Pseudomonas putida hmgB (fumarylacetoacetase) [Q88E48]

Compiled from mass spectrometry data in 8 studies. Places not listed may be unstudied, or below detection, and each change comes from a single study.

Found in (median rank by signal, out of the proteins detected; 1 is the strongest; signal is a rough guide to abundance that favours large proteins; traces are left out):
- cultured cells; #690 of 2100 (8 studies, middle half 590 to 940)

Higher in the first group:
- isoprenol vs no isoprenol — Pseudomonas putida KT2440 strain HGL0640 cultured in M9 glucose medium — 3.2-fold (n=3)
- acetate vs glucose as sole carbon source — rhamnolipid-producing Pseudomonas putida JAG1 (KT2440 derivative) cells grown in M9 mineral medium — 1.5-fold (n=5)

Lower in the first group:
- CRISPRi PP_0368+PP_0437 vs control strain — Pseudomonas putida KT2440 CRISPRi strains engineered for isoprenol production — 4.4-fold (n=3)
- CRISPRi PP_0368+PP_0751+PP_0812 vs control strain — Pseudomonas putida KT2440 CRISPRi strains engineered for isoprenol production — 2-fold (n=3)
- CRISPRi PP_0368+PP_0751+PP_0813 vs control strain — Pseudomonas putida KT2440 CRISPRi strains engineered for isoprenol production — 3-fold (n=3)
- CRISPRi PP_0368+PP_0751+PP_4189 vs control strain — Pseudomonas putida KT2440 CRISPRi strains engineered for isoprenol production — 1.7-fold (n=3); this study has 9 more such comparisons
- 0.5 uM PQQ vs DMSO, start-phase culture — Pseudomonas putida KT2440 cells — 3-fold (n=4)
- 50 uM PQQ vs DMSO, start-phase culture — Pseudomonas putida KT2440 cells — 3.5-fold (n=4)